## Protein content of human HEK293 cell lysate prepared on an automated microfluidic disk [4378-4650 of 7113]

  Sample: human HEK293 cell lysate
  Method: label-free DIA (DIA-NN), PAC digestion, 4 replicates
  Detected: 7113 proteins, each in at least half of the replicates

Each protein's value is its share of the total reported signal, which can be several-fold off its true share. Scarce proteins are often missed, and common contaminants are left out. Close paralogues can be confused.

  AMBRA1 – Activating molecule in BECN1-regulated autophagy protein 1: 18 ppm
  COX20 – Cytochrome c oxidase assembly protein COX20, mitochondrial: 18 ppm
  FNBP1L – Formin-binding protein 1-like: 18 ppm
  UCKL1 – Uridine-cytidine kinase-like 1: 18 ppm
  TMEM126A – Transmembrane protein 126A: 18 ppm
  NKIRAS2 – NF-kappa-B inhibitor-interacting Ras-like protein 2: 18 ppm
  NRBP1 – Nuclear receptor-binding protein: 18 ppm
  TRAPPC6B – Trafficking protein particle complex subunit 6B: 18 ppm
  RBM4B – RNA-binding protein 4B: 18 ppm
  TTC13 – Tetratricopeptide repeat protein 13: 18 ppm
  TCF7L2 – Transcription factor 7-like 2: 18 ppm
  MCM3AP – Germinal-center associated nuclear protein: 18 ppm
  STXBP4 – Syntaxin-binding protein 4: 18 ppm
  NDOR1 – NADPH-dependent diflavin oxidoreductase 1: 18 ppm
  UBXN6 – UBX domain-containing protein 6: 18 ppm
  CUX1 – Homeobox protein cut-like 1: 18 ppm
  MED8 – Mediator of RNA polymerase II transcription subunit 8: 18 ppm
  FBXW11 – F-box/WD repeat-containing protein 11: 18 ppm
  GTSE1 – G2 and S phase-expressed protein 1: 18 ppm
  DUS1L – tRNA-dihydrouridine(16/17) synthase [NAD(P)(+)]-like: 18 ppm
  CIR1 – Corepressor interacting with RBPJ 1: 18 ppm
  RAB23 – Ras-related protein Rab-23: 18 ppm
  MIPEP – Mitochondrial intermediate peptidase: 18 ppm
  LMAN2L – VIP36-like protein: 18 ppm
  WDR45B – WD repeat domain phosphoinositide-interacting protein 3: 18 ppm
  RBPJ – Recombining binding protein suppressor of hairless: 18 ppm
  TATDN3 – Deoxyribonuclease TATDN3: 18 ppm
  WNK3 – Serine/threonine-protein kinase WNK3: 18 ppm
  RNASET2 – Ribonuclease T2: 18 ppm
  GTPBP6 – Putative GTP-binding protein 6: 18 ppm
  TCHP – Trichoplein keratin filament-binding protein: 18 ppm
  TARBP1 – tRNA (guanosine(18)-2'-O)-methyltransferase TARBP1: 18 ppm
  TBP – TATA-box-binding protein: 18 ppm
  MVK – Mevalonate kinase: 18 ppm
  DIAPH3 – Protein diaphanous homolog 3: 18 ppm
  GAS1 – Growth arrest-specific protein 1: 18 ppm
  RAB3A – Ras-related protein Rab-3A: 18 ppm
  GNAQ – Guanine nucleotide-binding protein G(q) subunit alpha: 18 ppm
  MGAT2 – Alpha-1,6-mannosyl-glycoprotein 2-beta-N-acetylglucosaminyltransferase: 18 ppm
  PPP4R1 – Serine/threonine-protein phosphatase 4 regulatory subunit 1: 18 ppm
  HDAC6 – Protein deacetylase HDAC6: 18 ppm
  SRBD1 – S1 RNA-binding domain-containing protein 1: 18 ppm
  LAMTOR3 – Ragulator complex protein LAMTOR3: 18 ppm
  FKBP15 – FK506-binding protein 15: 18 ppm
  VPS51 – Vacuolar protein sorting-associated protein 51 homolog: 18 ppm
  CPNE8 – Copine-8: 18 ppm
  GNB4 – Guanine nucleotide-binding protein subunit beta-4: 18 ppm
  OCRL – Inositol polyphosphate 5-phosphatase OCRL: 18 ppm
  HSPA12A – Heat shock 70 kDa protein 12A: 18 ppm
  SELENOO – Protein adenylyltransferase SelO, mitochondrial: 18 ppm
  TFAP2A – Transcription factor AP-2-alpha: 18 ppm
  SPAST – Spastin: 18 ppm
  OTUD7B – OTU domain-containing protein 7B: 18 ppm
  MXRA7 – Matrix-remodeling-associated protein 7: 18 ppm
  CACTIN – Splicing factor Cactin: 18 ppm
  SLC7A6OS – Probable RNA polymerase II nuclear localization protein SLC7A6OS: 18 ppm, seen in 3 of 4
  FBXO28 – F-box only protein 28: 18 ppm
  CAMK1 – Calcium/calmodulin-dependent protein kinase type 1: 18 ppm
  NCEH1 – Neutral cholesterol ester hydrolase 1: 18 ppm
  WDR4 – tRNA (guanine-N(7)-)-methyltransferase non-catalytic subunit WDR4: 18 ppm
  SLC19A1 – Reduced folate transporter: 18 ppm
  MNX1 – Motor neuron and pancreas homeobox protein 1: 18 ppm
  RTN4IP1 – NAD(P)H oxidoreductase RTN4IP1, mitochondrial: 18 ppm
  PINX1 – PIN2/TERF1-interacting telomerase inhibitor 1: 18 ppm
  STX3 – Syntaxin-3: 18 ppm
  NT5C3A – Cytosolic 5'-nucleotidase 3A: 18 ppm
  MPV17 – Mitochondrial inner membrane protein Mpv17: 18 ppm
  GPATCH1 – G patch domain-containing protein 1: 18 ppm
  IFT52 – Intraflagellar transport protein 52 homolog: 18 ppm
  TUBGCP6 – Gamma-tubulin complex component 6: 18 ppm
  HAUS7 – HAUS augmin-like complex subunit 7: 18 ppm
  RAD54L2 – Helicase ARIP4: 18 ppm
  ICMT – Protein-S-isoprenylcysteine O-methyltransferase: 18 ppm
  ATG2A – Autophagy-related protein 2 homolog A: 18 ppm
  NIP7 – 60S ribosome subunit biogenesis protein NIP7 homolog: 18 ppm
  ACADVL – Very long-chain specific acyl-CoA dehydrogenase, mitochondrial: 18 ppm
  MT-ND1 – NADH-ubiquinone oxidoreductase chain 1: 18 ppm
  CLN5 – Bis(monoacylglycero)phosphate synthase CLN5: 18 ppm
  TAX1BP3 – Tax1-binding protein 3: 18 ppm
  BAP1 – Ubiquitin carboxyl-terminal hydrolase BAP1: 18 ppm
  SCPEP1 – Retinoid-inducible serine carboxypeptidase: 18 ppm
  ENOPH1 – Enolase-phosphatase E1: 17 ppm
  MAFG – Transcription factor MafG: 17 ppm
  GPX4 – Phospholipid hydroperoxide glutathione peroxidase GPX4: 17 ppm
  CWC25 – Pre-mRNA-splicing factor CWC25 homolog: 17 ppm
  RAB3IP – Rab-3A-interacting protein: 17 ppm
  NPC1 – NPC intracellular cholesterol transporter 1: 17 ppm
  PPP4R3B – Serine/threonine-protein phosphatase 4 regulatory subunit 3B: 17 ppm
  ACSS1 – Acetyl-coenzyme A synthetase 2-like, mitochondrial: 17 ppm
  SLC30A6 – Zinc transporter 6: 17 ppm
  ZMYM1 – Zinc finger MYM-type protein 1: 17 ppm
  THOC7 – THO complex subunit 7: 17 ppm
  TAOK2 – Serine/threonine-protein kinase TAO2: 17 ppm
  PRXL2A – Peroxiredoxin-like 2A: 17 ppm
  OSBPL8 – Oxysterol-binding protein-related protein 8: 17 ppm
  PHF23 – PHD finger protein 23: 17 ppm
  RB1CC1 – RB1-inducible coiled-coil protein 1: 17 ppm
  CRTC1 – CREB-regulated transcription coactivator 1: 17 ppm
  BRMS1L – Breast cancer metastasis-suppressor 1-like protein: 17 ppm
  WRAP53 – Telomerase Cajal body protein 1: 17 ppm
  ZNHIT6 – Box C/D snoRNA protein 1: 17 ppm
  PDCD2 – Programmed cell death protein 2: 17 ppm
  MED14 – Mediator of RNA polymerase II transcription subunit 14: 17 ppm
  DTL – Denticleless protein homolog: 17 ppm
  ZCRB1 – Zinc finger CCHC-type and RNA-binding motif-containing protein 1: 17 ppm
  COPRS – Coordinator of PRMT5 and differentiation stimulator: 17 ppm
  NOA1 – Nitric oxide-associated protein 1: 17 ppm
  ING5 – Inhibitor of growth protein 5: 17 ppm
  TPD52L1 – Tumor protein D53: 17 ppm
  C6orf120 – UPF0669 protein C6orf120: 17 ppm
  RYBP – RING1 and YY1-binding protein: 17 ppm
  DIP2B – Disco-interacting protein 2 homolog B: 17 ppm
  MRPL33 – Large ribosomal subunit protein bL33m: 17 ppm
  HIRA – Protein HIRA: 17 ppm
  SATB1 – DNA-binding protein SATB1: 17 ppm
  LRRC57 – Leucine-rich repeat-containing protein 57: 17 ppm
  STAT5B – Signal transducer and activator of transcription 5B: 17 ppm
  INO80E – INO80 complex subunit E: 17 ppm
  HOMER1 – Homer protein homolog 1: 17 ppm
  VPS41 – Vacuolar protein sorting-associated protein 41 homolog: 17 ppm
  DENND10 – DENN domain-containing protein 10: 17 ppm
  AGPAT3 – 1-acyl-sn-glycerol-3-phosphate acyltransferase gamma: 17 ppm
  WARS2 – Tryptophan--tRNA ligase, mitochondrial: 17 ppm
  JUN – Transcription factor Jun: 17 ppm
  WDR91 – WD repeat-containing protein 91: 17 ppm
  ACTR6 – Actin-related protein 6: 17 ppm
  POLR3B – DNA-directed RNA polymerase III subunit RPC2: 17 ppm
  PRPF18 – Pre-mRNA-splicing factor 18: 17 ppm
  SURF2 – Surfeit locus protein 2: 17 ppm
  CBX4 – E3 SUMO-protein ligase CBX4: 17 ppm
  RABGAP1 – Rab GTPase-activating protein 1: 17 ppm
  BAD – Bcl2-associated agonist of cell death: 17 ppm
  KIF13B – Kinesin-like protein KIF13B: 17 ppm
  DCAF11 – DDB1- and CUL4-associated factor 11: 17 ppm
  CRYM – Ketimine reductase mu-crystallin: 17 ppm
  PTRH1 – Peptidyl-tRNA hydrolase: 17 ppm
  MUTYH – Adenine DNA glycosylase: 17 ppm
  RNF5 – E3 ubiquitin-protein ligase RNF5: 17 ppm
  OS9 – Protein OS-9: 17 ppm
  NR3C1 – Glucocorticoid receptor: 17 ppm
  MARK1 – Serine/threonine-protein kinase MARK1: 17 ppm
  MAPK12 – Mitogen-activated protein kinase 12: 17 ppm
  TARBP2 – RISC-loading complex subunit TARBP2: 17 ppm
  PPP2R5C – Serine/threonine-protein phosphatase 2A 56 kDa regulatory subunit gamma isoform: 17 ppm
  WDR59 – GATOR2 complex protein WDR59: 17 ppm
  TOR3A – Torsin-3A: 17 ppm
  FHL3 – Four and a half LIM domains protein 3: 17 ppm
  MPZL1 – Myelin protein zero-like protein 1: 17 ppm
  E4F1 – Transcription factor E4F1: 17 ppm
  JAGN1 – Protein jagunal homolog 1: 17 ppm
  DDX31 – ATP-dependent DNA helicase DDX31: 17 ppm
  PODXL – Podocalyxin: 17 ppm
  PSTPIP2 – Proline-serine-threonine phosphatase-interacting protein 2: 17 ppm
  COQ7 – NADPH-dependent 3-demethoxyubiquinone 3-hydroxylase, mitochondrial: 17 ppm
  CADM4 – Cell adhesion molecule 4: 17 ppm
  SMTN – Smoothelin: 17 ppm
  PHRF1 – PHD and RING finger domain-containing protein 1: 17 ppm
  GPN3 – GPN-loop GTPase 3: 17 ppm
  NEK1 – Serine/threonine-protein kinase Nek1: 17 ppm
  SLMAP – Sarcolemmal membrane-associated protein: 17 ppm
  AFG2B – ATPase family gene 2 protein homolog B: 17 ppm
  ACTR8 – Actin-related protein 8: 17 ppm
  DHCR24 – Delta(24)-sterol reductase: 17 ppm
  FTSJ1 – tRNA (cytidine(32)/guanosine(34)-2'-O)-methyltransferase: 17 ppm
  RERE – Arginine-glutamic acid dipeptide repeats protein: 17 ppm
  MARK3 – MAP/microtubule affinity-regulating kinase 3: 17 ppm
  NELFCD – Negative elongation factor C/D: 17 ppm
  PUS7L – Pseudouridylate synthase PUS7L: 17 ppm
  MCCC1 – Methylcrotonoyl-CoA carboxylase subunit alpha, mitochondrial: 17 ppm
  BCL10 – B-cell lymphoma/leukemia 10: 17 ppm
  WDFY1 – WD repeat and FYVE domain-containing protein 1: 17 ppm
  POGLUT1 – Protein O-glucosyltransferase 1: 17 ppm
  PTTG1IP – Pituitary tumor-transforming gene 1 protein-interacting protein: 17 ppm
  PPP2R5E – Serine/threonine-protein phosphatase 2A 56 kDa regulatory subunit epsilon isoform: 17 ppm
  UBE2R2 – Ubiquitin-conjugating enzyme E2 R2: 17 ppm
  ATP13A1 – Endoplasmic reticulum transmembrane helix translocase: 17 ppm
  TOR1AIP2 – Torsin-1A-interacting protein 2: 17 ppm
  YEATS2 – YEATS domain-containing protein 2: 17 ppm
  ZBTB21 – Zinc finger and BTB domain-containing protein 21: 17 ppm
  GLRX – Glutaredoxin-1: 17 ppm
  SCARB1 – Scavenger receptor class B member 1: 17 ppm
  GOLPH3 – Golgi phosphoprotein 3: 17 ppm
  SQSTM1 – Sequestosome-1: 17 ppm
  CTSC – Dipeptidyl peptidase 1: 17 ppm
  CIAO3 – Cytosolic iron-sulfur assembly component 3: 17 ppm
  RPL22L1 – Ribosomal protein eL22-like: 17 ppm
  CLASRP – CLK4-associating serine/arginine rich protein: 17 ppm
  INTS12 – Integrator complex subunit 12: 17 ppm
  RAD51 – DNA repair protein RAD51 homolog 1: 17 ppm
  ATG16L1 – Autophagy-related protein 16-1: 17 ppm
  KNTC1 – Kinetochore-associated protein 1: 17 ppm
  ZNF687 – Zinc finger protein 687: 17 ppm
  EMSY – BRCA2-interacting transcriptional repressor EMSY: 17 ppm
  ARMC10 – Armadillo repeat-containing protein 10: 17 ppm
  PTP4A2 – Protein tyrosine phosphatase type IVA 2: 17 ppm
  ZCCHC9 – Zinc finger CCHC domain-containing protein 9: 17 ppm
  TK1 – Thymidine kinase, cytosolic: 17 ppm
  MPLKIP – M-phase-specific PLK1-interacting protein: 17 ppm
  SBNO1 – Protein strawberry notch homolog 1: 17 ppm
  VRK3 – Serine/threonine-protein kinase VRK3: 17 ppm
  MBD1 – Methyl-CpG-binding domain protein 1: 17 ppm
  L3MBTL2 – Lethal(3)malignant brain tumor-like protein 2: 17 ppm
  BSDC1 – BSD domain-containing protein 1: 17 ppm
  SUPT20H – Transcription factor SPT20 homolog: 17 ppm
  ABL2 – Tyrosine-protein kinase ABL2: 17 ppm
  BAZ2A – Bromodomain adjacent to zinc finger domain protein 2A: 17 ppm
  GTPBP8 – GTP-binding protein 8: 17 ppm
  ATE1 – Arginyl-tRNA--protein transferase 1: 17 ppm
  GCHFR – GTP cyclohydrolase 1 feedback regulatory protein: 17 ppm
  POLR1F – DNA-directed RNA polymerase I subunit RPA43: 17 ppm
  TPMT – Thiopurine S-methyltransferase: 17 ppm
  ATAD5 – ATPase family AAA domain-containing protein 5: 17 ppm
  UCK1 – Uridine-cytidine kinase 1: 17 ppm
  NRP1 – Neuropilin-1: 17 ppm
  ABCD1 – ATP-binding cassette sub-family D member 1: 17 ppm
  SETDB1 – Histone-lysine N-methyltransferase SETDB1: 17 ppm
  OTUD4 – OTU domain-containing protein 4: 17 ppm
  E2F4 – Transcription factor E2F4: 17 ppm
  KAT8 – Histone acetyltransferase KAT8: 17 ppm
  CSTF2T – Cleavage stimulation factor subunit 2 tau variant: 17 ppm
  PEX5 – Peroxisomal targeting signal 1 receptor: 17 ppm
  LPIN3 – Phosphatidate phosphatase LPIN3: 17 ppm
  SCOC – Short coiled-coil protein: 17 ppm
  PUDP – Pseudouridine-5'-phosphatase: 17 ppm
  SP1 – Transcription factor Sp1: 16 ppm
  DPH5 – Diphthine methyl ester synthase: 16 ppm
  IMPACT – Protein IMPACT: 16 ppm
  OARD1 – ADP-ribose glycohydrolase OARD1: 16 ppm
  AGGF1 – Angiogenic factor with G patch and FHA domains 1: 16 ppm
  THTPA – Thiamine-triphosphatase: 16 ppm
  RUFY3 – Protein RUFY3: 16 ppm
  WDR37 – WD repeat-containing protein 37: 16 ppm
  DNAJC1 – DnaJ homolog subfamily C member 1: 16 ppm
  GABPB1 – GA-binding protein subunit beta-1: 16 ppm
  CD63 – CD63 antigen: 16 ppm
  MFF – Mitochondrial fission factor: 16 ppm
  PDPR – Pyruvate dehydrogenase phosphatase regulatory subunit, mitochondrial: 16 ppm
  PPFIA3 – Liprin-alpha-3: 16 ppm
  LYSMD1 – LysM and putative peptidoglycan-binding domain-containing protein 1: 16 ppm
  INO80 – Chromatin-remodeling ATPase INO80: 16 ppm
  BCAM – Basal cell adhesion molecule: 16 ppm
  NSRP1 – Nuclear speckle splicing regulatory protein 1: 16 ppm
  PLXNA1 – Plexin-A1: 16 ppm
  LNPEP – Leucyl-cystinyl aminopeptidase: 16 ppm
  CDK17 – Cyclin-dependent kinase 17: 16 ppm
  SUDS3 – Sin3 histone deacetylase corepressor complex component SDS3: 16 ppm
  CCDC97 – Coiled-coil domain-containing protein 97: 16 ppm
  PLSCR3 – Phospholipid scramblase 3: 16 ppm
  ARMC8 – Armadillo repeat-containing protein 8: 16 ppm
  GGT7 – Glutathione hydrolase 7: 16 ppm
  CHD2 – Chromodomain-helicase-DNA-binding protein 2: 16 ppm
  EHBP1 – EH domain-binding protein 1: 16 ppm
  PLEKHA8 – Pleckstrin homology domain-containing family A member 8: 16 ppm
  GPSM1 – G-protein-signaling modulator 1: 16 ppm
  NUDT10 – Diphosphoinositol polyphosphate phosphohydrolase 3-alpha: 16 ppm
  MGAT1 – Alpha-1,3-mannosyl-glycoprotein 2-beta-N-acetylglucosaminyltransferase: 16 ppm
  RRAGB – Ras-related GTP-binding protein B: 16 ppm
  PTPRS – Receptor-type tyrosine-protein phosphatase S: 16 ppm
  ALAD – Delta-aminolevulinic acid dehydratase: 16 ppm
  DCP2 – m7GpppN-mRNA hydrolase: 16 ppm
  C17orf75 – Protein Njmu-R1: 16 ppm
  CTTNBP2NL – CTTNBP2 N-terminal-like protein: 16 ppm
  SS18 – Protein SSXT: 16 ppm
  SIRT2 – NAD-dependent protein deacetylase sirtuin-2: 16 ppm
  SEPTIN5 – Septin-5: 16 ppm
  PDK1 – [Pyruvate dehydrogenase (acetyl-transferring)] kinase isozyme 1, mitochondrial: 16 ppm
  STOM – Stomatin: 16 ppm
  PABIR2 – PABIR family member 2: 16 ppm
  QRSL1 – Glutamyl-tRNA(Gln) amidotransferase subunit A, mitochondrial: 16 ppm
  MECR – Enoyl-[acyl-carrier-protein] reductase, mitochondrial: 16 ppm
  HOOK3 – Protein Hook homolog 3: 16 ppm
  CHMP7 – Charged multivesicular body protein 7: 16 ppm
  SUOX – Sulfite oxidase, mitochondrial: 16 ppm